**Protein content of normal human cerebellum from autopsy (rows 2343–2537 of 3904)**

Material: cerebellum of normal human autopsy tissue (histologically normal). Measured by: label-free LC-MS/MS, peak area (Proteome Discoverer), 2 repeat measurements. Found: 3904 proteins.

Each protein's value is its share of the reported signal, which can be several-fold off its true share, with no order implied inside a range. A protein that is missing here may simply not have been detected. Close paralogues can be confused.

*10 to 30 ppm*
ABCB8
ABHD6
ACTR10
ADARB1
AGFG1
AIDA
AK2
AK5
AKT3
ALDH18A1
ALS2
ALYREF
APOOL
ARFGAP1
ARFGEF3
ARHGAP21
ARHGAP23
ARMC10
ASPSCR1
ATG4B
ATOX1
B4GAT1
BAIAP2
BTF3
CALML3
CALU
CAMK1D
CASTOR2
CBX5
CDC42BPB
CDC73
CHN2
CLEC16A
CLIC4
CLIP1
CLSTN1
CNKSR2
COQ9
CPNE1
CRAT
CSDE1
CTNNBL1
DCLK2
DDOST
DIRAS1
DKC1
DLG3
DNAJA3
DRAP1
ECI2
EFHD1
EIF2B4
EIPR1
EMD
ENSA
EXOC3L4
FAHD1
FAM131B
FCSK
FN3KRP
FUBP3
G3BP1
G6PD
GABBR2
GAD2
GART
GBA2
GCA
GFER
GGT7
GLTP
GMPPA
GMPR2
GPRIN3
GPSM1
GSK3B
GUCY1B1
HABP2
HELZ2
INPP4A
ISCU
ISOC1
ITGB5
JAK1
JPT1
KHDRBS3
KIF21B
KIF27
KIF7
KPNA3
KRT10
LAMP1
LCMT1
LNPEP
LRRC40
LRRC57
LRSAM1
LSM7
LUC7L3
MAGOH
MAP3K5
MAST1
MAST2
MAST3
MAST4
MCCC1
MDP1
MFN1
MGMT
MGST2
MTFR1L
NAP1L5
NCK2
NCOA7
NF1
NIF3L1
NSUN2
NT5C2
NUP205
NUP210
NUP43
OPLAH
OSBP
OSBPL8
PANK4
PFAS
PHF5A
PHF6
PHIP
PICK1
PKP4
PLXNA1
PLXNA4
PLXNB1
PRR36
PSMC4
PTBP1
QKI
RALGAPB
RANGAP1
RAP1GAP2
RAPGEF4
RBM12
RCC1
REEP5
RGN
RGS7BP
RPL18A
RPS15
RPS4Y1
RPS6KA6
RRAGA
S1PR1
SAMHD1
SAMM50
SAR1A
SERPINB1
SERPINH1
SF3A3
SGTB
SHANK2
SHANK3
SIK3
SLC12A2
SLC30A9
SMAD5
SNPH
SNTB1
SORL1
SPR
SRM
SRP68
SSR1
STAMBP
STIM1
STK11
STK38L
SUCLG2
TARS3
THOP1
THRAP3
TLK1
TLK2
TMEM201
TSFM
UBE2K
UBTF
UBXN7
UNC13B
UNC13C
USP24
USP47
VPS26C
XPOT
ZC3H4